# TRR1, Thioredoxin reductase in Candida albicans

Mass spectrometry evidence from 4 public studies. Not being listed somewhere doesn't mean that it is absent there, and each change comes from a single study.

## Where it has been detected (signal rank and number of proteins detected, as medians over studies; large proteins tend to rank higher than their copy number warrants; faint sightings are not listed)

* cultured cells  rank 380 of 3600 (3 studies, 280 to 560)
* bone marrow-derived macrophages (Mus musculus with Candida albicans)  rank 770 of 9300 (1 study)

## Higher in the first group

* Candida albicans SC5314 cells | YNB-NAG vs YNB minimal medium | 1.7× (n=4)
* Candida albicans SC5314 cells | Lee medium vs YNB minimal medium | 2.1× (n=4)